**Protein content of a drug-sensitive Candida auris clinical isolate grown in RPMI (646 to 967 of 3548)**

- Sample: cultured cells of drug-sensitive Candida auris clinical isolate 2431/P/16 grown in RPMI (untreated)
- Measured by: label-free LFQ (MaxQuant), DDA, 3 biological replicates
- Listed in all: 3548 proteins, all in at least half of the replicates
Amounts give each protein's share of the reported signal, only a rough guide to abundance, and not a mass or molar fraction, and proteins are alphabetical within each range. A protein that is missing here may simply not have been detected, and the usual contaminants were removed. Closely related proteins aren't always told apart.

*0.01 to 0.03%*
Gene name	Name
B9J08_000013	Dihydroxy-acid dehydratase, mitochondrial
B9J08_000025	Peptidyl-prolyl cis-trans isomerase
B9J08_000031	Uncharacterized protein
B9J08_000057	Glutaminase
B9J08_000098	Uncharacterized protein
B9J08_000099	Ca3427-like PBP 2 domain-containing protein
B9J08_000112	Pex19 protein
B9J08_000120	Bms1-type G domain-containing protein
B9J08_000150	Succinate dehydrogenase, cytochrome b556 subunit
B9J08_000186	D-ribose-5-phosphate ketol-isomerase
B9J08_000187	Small GTP-binding protein
B9J08_000205	DUF1749-domain-containing protein
B9J08_000217	54S ribosomal protein L2, mitochondrial
B9J08_000229	3-isopropylmalate dehydrogenase
B9J08_000230	Cysteine desulfurase
B9J08_000256	Uncharacterized protein
B9J08_000331	PCI domain-containing protein
B9J08_000334	Protein GVP36
B9J08_000350	GFO_IDH_MocA domain-containing protein
B9J08_000367	Methylsterol monooxygenase
B9J08_000375	Uncharacterized protein
B9J08_000376	Outer spore wall assembly protein SHE10
B9J08_000379	Anthranilate synthase
B9J08_000381	Uncharacterized protein
B9J08_000404	Anaphase-promoting complex subunit 4 WD40 domain-containing protein
B9J08_000442	Upf1 domain-containing protein
B9J08_000448	Uncharacterized protein
B9J08_000478	YCII-related domain-containing protein
B9J08_000484	Glycine cleavage system H protein
B9J08_000533	Uncharacterized protein
B9J08_000559	S-formylglutathione hydrolase
B9J08_000565	Ribosomal protein L17
B9J08_000586	Uncharacterized protein
B9J08_000593	SH3 domain-containing protein
B9J08_000613	Glutamine amidotransferase type-2 domain-containing protein
B9J08_000643	Vesicular-fusion protein SEC18
B9J08_000649	Protein FYV4, mitochondrial
B9J08_000657	ABC transporter domain-containing protein
B9J08_000666	TPR_REGION domain-containing protein
B9J08_000674	Metallophos domain-containing protein
B9J08_000686	Citrulline--aspartate ligase
B9J08_000693	Uncharacterized protein
B9J08_000705	Translation initiation factor RLI1
B9J08_000713	Ribosomal protein S16
B9J08_000757	GrpE protein homolog, mitochondrial
B9J08_000778	Translocation protein SEC62
B9J08_000781	Uncharacterized protein
B9J08_000788	Histidine--tRNA ligase
B9J08_000803	Actin-related protein 2/3 complex subunit
B9J08_000849	Uncharacterized protein
B9J08_000850	Pyr_redox_2 domain-containing protein
B9J08_000855	Histone H1
B9J08_000877	Oxysterol-binding protein
B9J08_000920	3Beta_HSD domain-containing protein
B9J08_000927	DNA-directed RNA polymerase III subunit RPC3
B9J08_000965	Eukaryotic translation initiation factor 2A
B9J08_000975	Phenylalanine--tRNA ligase
B9J08_000987	Band 7 domain-containing protein
B9J08_001086	Thioredoxin
B9J08_001098	Purine nucleoside phosphorylase
B9J08_001103	Glutathione S-transferase omega-like 2
B9J08_001137	Actin-related protein 3
B9J08_001147	Uncharacterized protein
B9J08_001183	Cation efflux protein transmembrane domain-containing protein
B9J08_001185	Zinc/iron permease
B9J08_001186	Uncharacterized protein
B9J08_001231	Uncharacterized protein
B9J08_001250	ATP synthase subunit delta, mitochondrial
B9J08_001271	CCT-theta
B9J08_001277	2-isopropylmalate synthase
B9J08_001298	Ribose-phosphate diphosphokinase
B9J08_001302	E3 ubiquitin protein ligase
B9J08_001303	Uncharacterized protein
B9J08_001329	CCHC-type domain-containing protein
B9J08_001340	Reduced viability upon starvation protein 161
B9J08_001358	H/ACA ribonucleoprotein complex subunit CBF5
B9J08_001368	Dihydroxyacetone kinase
B9J08_001383	Alpha-mannosidase
B9J08_001387	ADP-ribosylation factor-like protein 1
B9J08_001427	I/LWEQ domain-containing protein
B9J08_001433	Complex I-B22
B9J08_001434	Ribosome assembly factor mrt4
B9J08_001572	EH domain-containing and endocytosis protein 1
B9J08_001573	H/ACA ribonucleoprotein complex subunit
B9J08_001589	Metal-dependent protein hydrolase
B9J08_001591	Glutamate decarboxylase
B9J08_001592	GDP-mannose transporter
B9J08_001602	Quinolinate phosphoribosyltransferase [decarboxylating]
B9J08_001607	RNase III domain-containing protein
B9J08_001616	E3 ubiquitin ligase complex SCF subunit
B9J08_001644	Replication protein A subunit
B9J08_001677	V-type proton ATPase subunit a
B9J08_001685	NADH:ubiquinone oxidoreductase intermediate-associated protein 30 domain-containing protein
B9J08_001703	Bud site selection protein 5
B9J08_001713	Aminotran_1_2 domain-containing protein
B9J08_001721	CoA-binding domain-containing protein
B9J08_001735	Tetratricopeptide SHNi-TPR domain-containing protein
B9J08_001745	ATP-dependent RNA helicase DBP5
B9J08_001798	3(2),5-bisphosphate nucleotidase
B9J08_001801	UspA domain-containing protein
B9J08_001820	Cytochrome b-c1 complex subunit 10
B9J08_001839	Protein transport protein SEC22
B9J08_001842	26S protease subunit RPT4
B9J08_001843	Cell division control protein 31
B9J08_001859	Hsp70 nucleotide exchange factor FES1
B9J08_001900	BRO1 domain-containing protein
B9J08_001901	Glycosidase
B9J08_001903	Serine/threonine-protein phosphatase
B9J08_001915	Nucleolar GTP-binding protein 1
B9J08_001935	Alpha-1,2-mannosyltransferase
B9J08_001937	CN hydrolase domain-containing protein
B9J08_001968	Aldehyde dehydrogenase
B9J08_001975	Formylglycinamide ribonucleotide amidotransferase
B9J08_001991	Nicotinate phosphoribosyltransferase
B9J08_002001	Glutathione S-transferase
B9J08_002013	Altered inheritance of mitochondria protein 9, mitochondrial
B9J08_002020	Deoxyuridine 5-triphosphate nucleotidohydrolase
B9J08_002026	Grx4 family monothiol glutaredoxin
B9J08_002029	TMEM205-like domain-containing protein
B9J08_002034	Palmitoyltransferase
B9J08_002074	Mannosyltransferase
B9J08_002077	N-acetyltransferase domain-containing protein
B9J08_002098	Uncharacterized protein
B9J08_002104	AMPK1_CBM domain-containing protein
B9J08_002107	Fumarylacetoacetase-like C-terminal domain-containing protein
B9J08_002132	Uncharacterized protein
B9J08_002138	RWD domain-containing protein
B9J08_002163	Uncharacterized protein
B9J08_002174	TPR_REGION domain-containing protein
B9J08_002195	Histone domain-containing protein
B9J08_002212	T-complex protein 1 subunit delta
B9J08_002224	FACT complex subunit
B9J08_002232	Iron-sulfur clusters transporter ATM1, mitochondrial
B9J08_002258	Uncharacterized protein
B9J08_002265	WW domain-containing protein
B9J08_002289	ATP-dependent RNA helicase DHH1
B9J08_002290	Amidophosphoribosyltransferase
B9J08_002303	Acetylglutamate kinase
B9J08_002311	Mitochondrial zinc maintenance protein 1, mitochondrial
B9J08_002321	Peptidase_M24 domain-containing protein
B9J08_002342	Pyr_redox_2 domain-containing protein
B9J08_002351	APS kinase
B9J08_002408	Oxidored_FMN domain-containing protein
B9J08_002414	Uncharacterized protein
B9J08_002426	SAP domain-containing protein
B9J08_002428	Aminopeptidase
B9J08_002430	Uncharacterized protein
B9J08_002461	Phosphatidylglycerol/phosphatidylinositol transfer protein
B9J08_002469	Carbamoyl-phosphate synthase arginine-specific large chain
B9J08_002470	TPR_REGION domain-containing protein
B9J08_002473	Ribosomal protein S15
B9J08_002519	Alanine--glyoxylate transaminase
B9J08_002550	Proteasome subunit beta
B9J08_002570	Peptidase S59 domain-containing protein
B9J08_002609	Sm domain-containing protein
B9J08_002627	D-xylulose reductase
B9J08_002633	DUF1748-domain-containing protein
B9J08_002661	5-3 exoribonuclease
B9J08_002669	Phosphoenolpyruvate carboxykinase (ATP)
B9J08_002677	Formyltetrahydrofolate synthetase
B9J08_002678	NAD(P)-binding domain-containing protein
B9J08_002691	Nitric oxide dioxygenase
B9J08_002694	Thiaminase-2/PQQC domain-containing protein
B9J08_002739	Uncharacterized protein
B9J08_002767	Proteasome endopeptidase complex
B9J08_002797	DM2 domain-containing protein
B9J08_002802	Ribosomal protein L9 domain-containing protein
B9J08_002818	cAMP-dependent protein kinase regulatory subunit
B9J08_002844	Uncharacterized protein
B9J08_002851	PROTEASOME_ALPHA_1 domain-containing protein
B9J08_002885	Dihydroorotase
B9J08_002900	Protein RMD9, mitochondrial
B9J08_002904	Enoyl-CoA hydratase/isomerase family protein
B9J08_002910	Succinate dehydrogenase assembly factor 2, mitochondrial
B9J08_002969	Small GTP-binding protein
B9J08_002971	S5A_REDUCTASE domain-containing protein
B9J08_002986	1,4-alpha-glucan-branching enzyme
B9J08_002987	Anaphase-promoting complex subunit 4 WD40 domain-containing protein
B9J08_002994	SAICAR synthetase
B9J08_003009	E2 ubiquitin-conjugating enzyme
B9J08_003020	Major facilitator superfamily (MFS) profile domain-containing protein
B9J08_003038	AMPK1_CBM domain-containing protein
B9J08_003058	Uncharacterized protein
B9J08_003076	Importin N-terminal domain-containing protein
B9J08_003078	Hypoxanthine-guanine phosphoribosyltransferase
B9J08_003098	tRNA (guanine(10)-N(2))-methyltransferase
B9J08_003152	Uncharacterized protein
B9J08_003154	Uncharacterized protein
B9J08_003166	AB hydrolase-1 domain-containing protein
B9J08_003167	Aldehyde dehydrogenase domain-containing protein
B9J08_003168	Ubiquitin carboxyl-terminal hydrolase
B9J08_003261	Mitochondrial import inner membrane translocase TIM40
B9J08_003263	Synaptobrevin homolog YKT6
B9J08_003278	MADS-box domain-containing protein
B9J08_003299	Actin cytoskeleton-regulatory complex protein END3
B9J08_003331	Ribosomal protein L16
B9J08_003341	ZIP zinc/iron transport
B9J08_003350	Uncharacterized protein
B9J08_003376	Negative regulator of the PHO system
B9J08_003396	Protein transport protein SEC31
B9J08_003428	SWIB domain-containing protein
B9J08_003433	RRM domain-containing protein
B9J08_003443	Autophagy-related protein 33
B9J08_003446	Ras-like protein 1
B9J08_003504	protein-serine/threonine phosphatase
B9J08_003506	Uncharacterized protein
B9J08_003514	Protein MET17
B9J08_003533	Translocation protein SEC72
B9J08_003557	BAG domain-containing protein
B9J08_003583	Rab-GAP TBC domain-containing protein
B9J08_003589	Protein STU1
B9J08_003596	Uncharacterized protein
B9J08_003598	Uncharacterized protein
B9J08_003609	Glycine cleavage system P protein
B9J08_003628	Acyl-coenzyme A oxidase
B9J08_003635	Uncharacterized protein
B9J08_003642	Endoplasmic reticulum transmembrane protein
B9J08_003645	FACT complex subunit POB3
B9J08_003657	Uncharacterized protein
B9J08_003668	Uncharacterized protein
B9J08_003692	Dolichyl-phosphate-mannose--protein mannosyltransferase
B9J08_003697	MICOS complex subunit
B9J08_003707	Peptidase_M3 domain-containing protein
B9J08_003722	Homocitrate synthase
B9J08_003762	SET domain-containing protein
B9J08_003774	RuvB-like helicase
B9J08_003804	Cytochrome c
B9J08_003809	6-phosphogluconolactonase
B9J08_003849	PCI domain-containing protein
B9J08_003860	Adenine phosphoribosyltransferase
B9J08_003886	Band 7 domain-containing protein
B9J08_003888	Zinc finger CHCC-type domain-containing protein
B9J08_003951	Phosphoribosylaminoimidazole carboxylase
B9J08_003962	Uncharacterized protein
B9J08_004042	SAC domain-containing protein
B9J08_004048	Phosphatidylinositol transfer protein SFH5
B9J08_004076	Uracil phosphoribosyltransferase
B9J08_004085	54S ribosomal protein L20, mitochondrial
B9J08_004115	PPIase cyclophilin-type domain-containing protein
B9J08_004126	SGNH_hydro domain-containing protein
B9J08_004139	MMS1_N domain-containing protein
B9J08_004155	D-aminoacyl-tRNA deacylase
B9J08_004163	Mitochondrial glyco protein
B9J08_004170	ATP-dependent RNA helicase DBP2
B9J08_004229	Uncharacterized protein
B9J08_004241	F-actin-capping protein subunit alpha
B9J08_004278	UNC45-central domain-containing protein
B9J08_004286	Actin cytoskeleton-regulatory complex protein PAN1
B9J08_004309	ATP-dependent 6-phosphofructokinase
B9J08_004347	Gpi16 subunit
B9J08_004373	Solute carrier family 66 member 3
B9J08_004380	Glycerol kinase
B9J08_004381	UDP-N-acetylglucosamine diphosphorylase
B9J08_004383	PH domain-containing protein
B9J08_004384	Pre-mRNA polyadenylation factor FIP1
B9J08_004394	ER membrane protein complex subunit 2
B9J08_004412	Mitochondrial import inner membrane translocase subunit TIM14
B9J08_004417	4-nitrophenylphosphatase
B9J08_004452	Uncharacterized protein
B9J08_004468	ferric-chelate reductase (NADPH)
B9J08_004501	D-arabinono-1,4-lactone oxidase
B9J08_004509	Probable endonuclease LCL3
B9J08_004550	Glucose-6-phosphate 1-dehydrogenase
B9J08_004561	Glutamine synthetase
B9J08_004581	Small GTP-binding protein
B9J08_004587	FPP:FPP farnesyltransferase
B9J08_004591	Mitochondrial DNA replication protein YHM2
B9J08_004595	37S ribosomal protein, mitochondrial
B9J08_004601	Ribonucleoside-diphosphate reductase
B9J08_004604	Coatomer subunit epsilon
B9J08_004609	Vacuolar-sorting protein SNF7
B9J08_004633	Mitochondrial aspartate-glutamate transporter AGC1
B9J08_004657	PCI domain-containing protein
B9J08_004722	Carboxymuconolactone decarboxylase-like domain-containing protein
B9J08_004730	Lysyl-tRNA synthetase
B9J08_004817	Ubiquitin-like domain-containing protein
B9J08_004846	Coatomer subunit zeta
B9J08_004905	Uncharacterized protein
B9J08_004921	Translation initiation factor IF2/IF5 domain-containing protein
B9J08_004927	Translocase of outer membrane 40 kDa subunit
B9J08_004943	C-8 sterol isomerase
B9J08_004947	Protein ROT1
B9J08_004977	non-specific serine/threonine protein kinase
B9J08_004992	CCT-beta
B9J08_005015	Ribosome production factor 2 homolog
B9J08_005024	Arf-GAP domain-containing protein
B9J08_005030	GTP-binding protein RHO3
B9J08_005033	26S proteasome regulatory subunit 6B homolog
B9J08_005080	Uncharacterized protein
B9J08_005081	Autophagy-related protein
B9J08_005087	Uncharacterized protein
B9J08_005106	Nucleolar complex protein 2
B9J08_005121	HMG box domain-containing protein
B9J08_005125	Rhodanese domain-containing protein
B9J08_005163	Fructose-bisphosphatase
B9J08_005184	Peptide hydrolase
B9J08_005186	26S protease regulatory subunit 8
B9J08_005206	HotDog ACOT-type domain-containing protein
B9J08_005217	mRNA decay factor PAT1 domain-containing protein
B9J08_005265	CFEM domain-containing protein
B9J08_005267	Uncharacterized protein
B9J08_005269	Uncharacterized protein
B9J08_005297	Mitochondrial import inner membrane translocase subunit TIM50
B9J08_005339	Uncharacterized protein
B9J08_005353	Pro-apoptotic serine protease NMA111
B9J08_005371	Activator of Hsp90 ATPase AHSA1-like N-terminal domain-containing protein
B9J08_005423	DUF3453 domain-containing protein
B9J08_005445	26S proteasome regulatory subunit RPN11
B9J08_005484	Oligosaccharide translocation protein RFT1
B9J08_005486	U6 snRNA-associated Sm-like protein LSm2
B9J08_005489	PRK domain-containing protein
B9J08_005568	Major facilitator superfamily (MFS) profile domain-containing protein
B9J08_005581	4-alpha-glucanotransferase
COQ6	Ubiquinone biosynthesis monooxygenase COQ6, mitochondrial
HCR1	Eukaryotic translation initiation factor 3 subunit J
LIA1	Deoxyhypusine hydroxylase
LSM4	U6 snRNA-associated Sm-like protein LSm4
MAP2	Methionine aminopeptidase 2
MEF1	Elongation factor G, mitochondrial
PET112	Glutamyl-tRNA(Gln) amidotransferase subunit B, mitochondrial
TIF6	Eukaryotic translation initiation factor 6
URA6	Uridylate kinase